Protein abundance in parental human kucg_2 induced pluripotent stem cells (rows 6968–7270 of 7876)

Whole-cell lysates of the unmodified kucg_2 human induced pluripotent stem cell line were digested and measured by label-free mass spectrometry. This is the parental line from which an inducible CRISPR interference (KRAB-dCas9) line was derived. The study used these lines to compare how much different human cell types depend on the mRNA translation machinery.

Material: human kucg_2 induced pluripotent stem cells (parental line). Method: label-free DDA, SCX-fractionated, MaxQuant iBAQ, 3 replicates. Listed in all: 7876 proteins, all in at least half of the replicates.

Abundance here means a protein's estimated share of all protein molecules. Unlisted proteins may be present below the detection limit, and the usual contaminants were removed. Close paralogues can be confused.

6968. METTL18 [O95568]	0.75 ppm, found in 2 of 3
6969. KIF18B [Q86Y91]	0.75 ppm
6970. TRIM47 [Q96LD4]	0.75 ppm, found in 2 of 3
6971. CORO2B [Q9UQ03]	0.75 ppm
6972. ZMYND11 [Q15326]	0.75 ppm, found in 2 of 3
6973. ITGA7 [Q13683]	0.75 ppm
6974. CDR2 [Q01850]	0.75 ppm
6975. SLC35A3 [A0A1W2PR66]	0.75 ppm
6976. OGDHL [Q9ULD0]	0.75 ppm, found in 2 of 3
6977. DSE [Q9UL01]	0.75 ppm
6978. SLFN13 [Q68D06]	0.75 ppm
6979. SLC6A15 [Q9H2J7]	0.75 ppm, found in 2 of 3
6980. CARMIL2 [Q6F5E8]	0.74 ppm
6981. TASOR2 [Q5VWN6]	0.74 ppm
6982. ZNF134 [P52741]	0.74 ppm
6983. TBCEL [Q5QJ74]	0.74 ppm
6984. CTDSP2 [O14595]	0.74 ppm
6985. CIR1 [Q86X95]	0.74 ppm
6986. LAMA5 [O15230]	0.74 ppm
6987. SIPA1 [Q96FS4]	0.74 ppm
6988. R3HDM4 [Q96D70]	0.74 ppm, found in 2 of 3
6989. ZNF561 [Q8N587]	0.74 ppm
6990. UBOX5 [O94941]	0.74 ppm
6991. TAP1 [Q03518]	0.73 ppm
6992. MCM8 [Q9UJA3]	0.73 ppm
6993. CEP78 [Q5JTW2]	0.73 ppm
6994. NF2 [P35240]	0.73 ppm
6995. LCMT2 [O60294]	0.73 ppm
6996. PLEKHA7 [Q6IQ23]	0.73 ppm
6997. IPO13 [O94829]	0.73 ppm
6998. MRC2 [Q9UBG0]	0.73 ppm
6999. ZNF587B [A0A494C1I7]	0.73 ppm
7000. NTAQ1 [Q96HA8]	0.73 ppm, found in 2 of 3
7001. IRF7 [Q92985]	0.73 ppm
7002. TBC1D5 [Q92609]	0.73 ppm
7003. C1orf50 [Q9BV19]	0.73 ppm
7004. PATJ [Q8NI35]	0.73 ppm
7005. E2F4 [Q16254]	0.73 ppm
7006. APBB1 [O00213]	0.73 ppm
7007. BRPF3 [Q9ULD4]	0.72 ppm
7008. KSR1 [Q8IVT5]	0.72 ppm
7009. CPNE8 [Q86YQ8]	0.72 ppm
7010. EPHA6 [Q9UF33]	0.72 ppm
7011. MTFR2 [Q6P444]	0.72 ppm
7012. STK32C [Q86UX6]	0.72 ppm
7013. ACP6 [Q9NPH0]	0.72 ppm
7014. ADAT3 [Q96EY9]	0.72 ppm
7015. CEP192 [Q8TEP8]	0.72 ppm
7016. MSANTD2 [Q6P1R3]	0.72 ppm
7017. STIM2 [Q9P246]	0.72 ppm
7018. RWDD2A [Q9UIY3]	0.72 ppm
7019. ULK3 [Q6PHR2]	0.72 ppm
7020. TRAF3IP2 [O43734]	0.72 ppm
7021. TSC22D4 [Q9Y3Q8]	0.72 ppm
7022. PAX6 [P26367]	0.72 ppm, found in 2 of 3
7023. HSPBAP1 [Q96EW2]	0.72 ppm
7024. TRAF7 [Q6Q0C0]	0.72 ppm
7025. KDM1B [Q8NB78]	0.71 ppm, found in 2 of 3
7026. TTC14 [Q96N46]	0.71 ppm, found in 2 of 3
7027. SYN3 [O14994]	0.71 ppm
7028. NUBPL [Q8TB37]	0.71 ppm
7029. BRIP1 [Q9BX63]	0.71 ppm
7030. MTMR1 [Q13613]	0.71 ppm
7031. MAGI2 [Q86UL8]	0.71 ppm
7032. ADAM9 [Q13443]	0.71 ppm
7033. SATB2 [Q9UPW6]	0.71 ppm
7034. GHDC [Q8N2G8]	0.71 ppm
7035. ATP8A1 [Q9Y2Q0]	0.71 ppm
7036. ATAD2B [Q9ULI0]	0.71 ppm
7037. PPP2R3A [Q06190]	0.71 ppm
7038. KIAA0930 [Q6ICG6]	0.7 ppm
7039. TENT2 [Q6PIY7]	0.7 ppm
7040. TAOK3 [Q9H2K8]	0.7 ppm
7041. GPC1 [P35052]	0.7 ppm
7042. DOCK4 [Q8N1I0]	0.7 ppm
7043. DACH1 [Q9UI36]	0.7 ppm
7044. CBY2 [Q8NA61]	0.7 ppm, found in 2 of 3
7045. ZBTB11 [O95625]	0.7 ppm
7046. PHRF1 [Q9P1Y6]	0.7 ppm
7047. CYRIA [Q9H0Q0]	0.7 ppm, found in 2 of 3
7048. ZFP62 [Q8NB50]	0.7 ppm
7049. SLC12A6 [Q9UHW9]	0.7 ppm
7050. MBP [P02686]	0.7 ppm
7051. AP4M1 [O00189]	0.7 ppm
7052. HELZ [P42694]	0.69 ppm
7053. B3GALNT2 [Q8NCR0]	0.69 ppm
7054. AHDC1 [Q5TGY3]	0.69 ppm
7055. ABTB3 [C9JV03]	0.69 ppm
7056. RBSN [Q9H1K0]	0.69 ppm
7057. MARK4 [Q96L34]	0.69 ppm
7058. TENM3 [Q9P273]	0.69 ppm
7059. ZNF639 [Q9UID6]	0.69 ppm
7060. BLTP2 [Q14667]	0.69 ppm
7061. ALAS1 [P13196]	0.69 ppm
7062. EML3 [Q32P44]	0.69 ppm
7063. EPHB2 [P29323]	0.69 ppm
7064. SREBF2 [Q12772]	0.69 ppm
7065. ZCCHC4 [Q9H5U6]	0.68 ppm
7066. SEPSECS [Q9HD40]	0.68 ppm
7067. TTL [Q8NG68]	0.68 ppm
7068. SALL3 [Q9BXA9]	0.68 ppm
7069. MRTFA [Q969V6]	0.68 ppm
7070. USP44 [Q9H0E7]	0.68 ppm
7071. CRACD [Q6ZU35]	0.68 ppm
7072. MREG [Q8N565]	0.68 ppm, found in 2 of 3
7073. RC3H1 [Q5TC82]	0.68 ppm
7074. CHDH [Q8NE62]	0.68 ppm, found in 2 of 3
7075. OSBPL2 [Q9H1P3]	0.68 ppm
7076. WNT5A/WNT7A [P41221]	0.68 ppm
7077. LEFTY1/LEFTY2 [O75610]	0.68 ppm
7078. SUMF1 [Q8NBK3]	0.67 ppm, found in 2 of 3
7079. ABCB10 [Q9NRK6]	0.67 ppm
7080. JAG1 [P78504]	0.67 ppm
7081. TTPAL [Q9BTX7]	0.67 ppm
7082. PIP5K1C [O60331]	0.67 ppm
7083. ZNF544 [Q6NX49]	0.67 ppm
7084. SNX13 [Q9Y5W8]	0.67 ppm
7085. ZYG11B [Q9C0D3]	0.67 ppm
7086. AGAP1 [Q9UPQ3]	0.67 ppm
7087. REST [Q13127]	0.66 ppm
7088. MED12 [Q93074]	0.66 ppm
7089. KAT2A [Q92830]	0.66 ppm
7090. HSPG2 [P98160]	0.66 ppm
7091. MBD2 [Q9UBB5]	0.66 ppm
7092. RALGAPA1 [Q6GYQ0]	0.66 ppm
7093. MEX3B [Q6ZN04]	0.66 ppm
7094. MACIR [Q96GV9]	0.66 ppm, found in 2 of 3
7095. TTC31 [Q49AM3]	0.66 ppm, found in 2 of 3
7096. IFT74 [Q96LB3]	0.66 ppm
7097. USP1 [O94782]	0.65 ppm
7098. KHNYN [O15037]	0.65 ppm
7099. MADD [Q8WXG6]	0.65 ppm
7100. BIRC2 [Q13490]	0.65 ppm
7101. KLHL9 [Q9P2J3]	0.65 ppm
7102. URGCP [Q8TCY9]	0.65 ppm
7103. APBB2 [Q92870]	0.65 ppm
7104. NHSL1 [Q5SYE7]	0.65 ppm
7105. NAB1 [Q13506]	0.65 ppm
7106. ZNF646 [O15015]	0.65 ppm
7107. RTN4RL2 [Q86UN3]	0.65 ppm, found in 2 of 3
7108. TNFRSF8 [P28908]	0.65 ppm
7109. C2CD2 [Q9Y426]	0.65 ppm, found in 2 of 3
7110. LNPEP [Q9UIQ6]	0.65 ppm
7111. INO80D [Q53TQ3]	0.65 ppm
7112. XYLT2 [Q9H1B5]	0.65 ppm
7113. GALNT10 [Q86SR1]	0.65 ppm
7114. LATS1 [O95835]	0.65 ppm
7115. ACADS [P16219]	0.65 ppm
7116. MRTFB [Q9ULH7]	0.64 ppm
7117. RHBDD2 [Q6NTF9]	0.64 ppm, found in 2 of 3
7118. EMSY [Q7Z589]	0.64 ppm
7119. PHAF1 [Q9BSU1]	0.64 ppm
7120. POGK [Q9P215]	0.64 ppm
7121. NAAA [Q02083]	0.64 ppm
7122. FLRT2 [O43155]	0.64 ppm, found in 2 of 3
7123. NPDC1 [Q9NQX5]	0.64 ppm, found in 2 of 3
7124. TAF5L [O75529]	0.64 ppm
7125. SIRT3 [Q9NTG7]	0.64 ppm
7126. ITGA5 [P08648]	0.63 ppm
7127. CDK18 [Q07002]	0.63 ppm
7128. NECTIN3 [Q9NQS3]	0.63 ppm
7129. MAPK12 [P53778]	0.63 ppm
7130. SARDH [Q9UL12]	0.63 ppm
7131. P4HTM [Q9NXG6]	0.63 ppm
7132. AP4E1 [Q9UPM8]	0.62 ppm
7133. ETFDH [Q16134]	0.62 ppm
7134. PLCB4 [Q15147]	0.62 ppm
7135. R3HDM2 [Q9Y2K5]	0.62 ppm
7136. ALKBH7 [Q9BT30]	0.62 ppm
7137. CASKIN2 [Q8WXE0]	0.62 ppm
7138. PFKFB3 [Q16875]	0.62 ppm
7139. ZNF892 [A0A087WUV0]	0.62 ppm
7140. MAP3K1 [Q13233]	0.62 ppm, found in 2 of 3
7141. UACA [Q9BZF9]	0.62 ppm
7142. KAZN [Q674X7]	0.62 ppm
7143. MARF1 [Q9Y4F3]	0.62 ppm
7144. UNC13B [O14795]	0.62 ppm
7145. KMT2D [O14686]	0.62 ppm
7146. ENOSF1 [Q7L5Y1]	0.62 ppm
7147. MAP3K2 [Q9Y2U5]	0.62 ppm
7148. EPHA3 [P29320]	0.62 ppm, found in 2 of 3
7149. NRDE2 [Q9H7Z3]	0.61 ppm
7150. MIER3 [Q7Z3K6]	0.61 ppm
7151. EFR3A [Q14156]	0.61 ppm
7152. NEIL2 [Q969S2]	0.61 ppm
7153. TYK2 [P29597]	0.61 ppm
7154. GNPTAB [Q3T906]	0.61 ppm
7155. SLC38A10 [Q9HBR0]	0.61 ppm
7156. MIEF2 [Q96C03]	0.61 ppm
7157. CABLES1 [Q8TDN4]	0.61 ppm
7158. SH2B1 [Q9NRF2]	0.61 ppm
7159. DENND4A [Q7Z401]	0.61 ppm
7160. NBR1 [Q14596]	0.61 ppm
7161. CNKSR2 [Q8WXI2]	0.6 ppm
7162. PIAS3 [Q9Y6X2]	0.6 ppm
7163. MARCHF7 [Q9H992]	0.6 ppm
7164. DZIP1 [Q86YF9]	0.6 ppm
7165. KPTN [Q9Y664]	0.6 ppm
7166. ZNF71 [Q9NQZ8]	0.6 ppm
7167. ERGIC2 [Q96RQ1]	0.6 ppm
7168. SIRT2 [Q8IXJ6]	0.6 ppm
7169. NFKBIB [Q15653]	0.6 ppm
7170. ZNF33A/ZNF33B [Q06730]	0.59 ppm
7171. MED26 [O95402]	0.59 ppm, found in 2 of 3
7172. PABIR1 [Q96E09]	0.59 ppm, found in 2 of 3
7173. STK25 [O00506]	0.59 ppm
7174. WDR81 [Q562E7]	0.59 ppm
7175. SUGCT [Q9HAC7]	0.59 ppm
7176. FAM193B [Q96PV7]	0.59 ppm
7177. OMA1 [Q96E52]	0.59 ppm
7178. WNT3 [P56703]	0.59 ppm, found in 2 of 3
7179. COMMD3 [Q9UBI1]	0.59 ppm, found in 2 of 3
7180. TRIM13 [O60858]	0.59 ppm, found in 2 of 3
7181. MIB2 [Q96AX9]	0.59 ppm, found in 2 of 3
7182. ARMCX4 [Q5H9R4]	0.59 ppm
7183. WDR35 [Q9P2L0]	0.59 ppm
7184. CXXC5 [Q7LFL8]	0.59 ppm, found in 2 of 3
7185. RADX [Q6NSI4]	0.59 ppm
7186. IL27RA [Q6UWB1]	0.59 ppm
7187. MAPK6 [Q16659]	0.59 ppm
7188. PRKCZ [Q05513]	0.59 ppm
7189. BRCA2 [P51587]	0.58 ppm
7190. SLC9A8 [Q9Y2E8]	0.58 ppm
7191. KANSL1 [Q7Z3B3]	0.58 ppm
7192. SPRYD3 [Q8NCJ5]	0.58 ppm
7193. GMIP [Q9P107]	0.58 ppm
7194. INVS [Q9Y283]	0.58 ppm, found in 2 of 3
7195. CCDC14 [Q49A88]	0.58 ppm
7196. ZDHHC3 [Q9NYG2]	0.58 ppm
7197. UBN1 [Q9NPG3]	0.58 ppm
7198. MICB [Q29980]	0.58 ppm
7199. MLLT10 [P55197]	0.58 ppm
7200. CBR4 [Q8N4T8]	0.57 ppm, found in 2 of 3
7201. FBXW9 [Q5XUX1]	0.57 ppm
7202. ZNF730 [Q6ZMV8]	0.57 ppm
7203. TFE3 [P19532]	0.57 ppm
7204. SLFN5 [Q08AF3]	0.57 ppm
7205. VPS13C [Q709C8]	0.57 ppm
7206. FIRRM [Q9NSG2]	0.57 ppm, found in 2 of 3
7207. NRP2 [O60462]	0.57 ppm
7208. CPS1 [P31327]	0.57 ppm
7209. ZFP90 [Q8TF47]	0.57 ppm, found in 2 of 3
7210. TAF1A [Q15573]	0.57 ppm
7211. ERN1 [O75460]	0.57 ppm, found in 2 of 3
7212. ANKIB1 [Q9P2G1]	0.57 ppm
7213. RAD54L [Q92698]	0.57 ppm
7214. CDC25A [P30304]	0.57 ppm
7215. FZD3 [Q9NPG1]	0.56 ppm
7216. NFRKB [Q6P4R8]	0.56 ppm
7217. ARHGAP32 [A7KAX9]	0.56 ppm
7218. LRRC1 [Q9BTT6]	0.56 ppm
7219. RAB11FIP5 [Q9BXF6]	0.56 ppm
7220. KLHL26 [Q53HC5]	0.56 ppm
7221. MICAL3 [Q7RTP6]	0.56 ppm
7222. SHCBP1 [Q8NEM2]	0.56 ppm
7223. FEM1A [Q9BSK4]	0.56 ppm
7224. ARHGEF5 [Q12774]	0.56 ppm
7225. TUBD1 [Q9UJT1]	0.56 ppm
7226. SGSH [P51688]	0.56 ppm
7227. ABCC4 [O15439]	0.56 ppm
7228. MAGI3 [Q5TCQ9]	0.56 ppm
7229. SMARCAL1 [Q9NZC9]	0.56 ppm
7230. KAT6A [Q92794]	0.56 ppm
7231. FASTKD3 [Q14CZ7]	0.56 ppm
7232. DLG5 [Q8TDM6]	0.56 ppm
7233. CNKSR1 [Q969H4]	0.55 ppm
7234. FAM234B [A2RU67]	0.55 ppm
7235. MCC [P23508]	0.55 ppm
7236. TEX264 [Q9Y6I9]	0.55 ppm, found in 2 of 3
7237. ZNF319 [Q9P2F9]	0.55 ppm
7238. CCDC177 [Q9NQR7]	0.55 ppm
7239. CTIF [O43310]	0.55 ppm
7240. LOC400499 [M0QZD8]	0.55 ppm
7241. USE1 [Q9NZ43]	0.55 ppm
7242. ATP11A [P98196]	0.55 ppm
7243. ARID4A [P29374]	0.55 ppm
7244. BACH1 [O14867]	0.55 ppm
7245. CADPS [Q9ULU8]	0.54 ppm
7246. TBC1D1 [Q86TI0]	0.54 ppm
7247. NMT2 [O60551]	0.54 ppm, found in 2 of 3
7248. MICAL2 [O94851]	0.54 ppm
7249. PDSS1 [Q5T2R2]	0.54 ppm
7250. CENPN [Q96H22]	0.54 ppm
7251. CYP27A1 [Q02318]	0.54 ppm
7252. CAMK4 [Q16566]	0.54 ppm
7253. CBX4 [O00257]	0.54 ppm
7254. COBL [O75128]	0.54 ppm
7255. LZTS3 [O60299]	0.54 ppm
7256. CRTC2 [Q53ET0]	0.54 ppm, found in 2 of 3
7257. DEF8 [Q6ZN54]	0.53 ppm
7258. SCAI [Q8N9R8]	0.53 ppm
7259. TTLL4 [Q14679]	0.53 ppm
7260. FLT1 [P17948]	0.53 ppm
7261. ATG2B [Q96BY7]	0.53 ppm
7262. AKAP10 [O43572]	0.53 ppm
7263. HAPSTR1 [Q14CZ0]	0.53 ppm, found in 2 of 3
7264. SLC66A2 [Q8N2U9]	0.53 ppm, found in 2 of 3
7265. TINF2 [Q9BSI4]	0.53 ppm, found in 2 of 3
7266. GLCE [O94923]	0.53 ppm, found in 2 of 3
7267. GPATCH11 [Q8N954]	0.53 ppm, found in 2 of 3
7268. UEVLD [Q8IX04]	0.53 ppm
7269. PTPRG [P23470]	0.53 ppm
7270. ERBB3 [P21860]	0.53 ppm, found in 2 of 3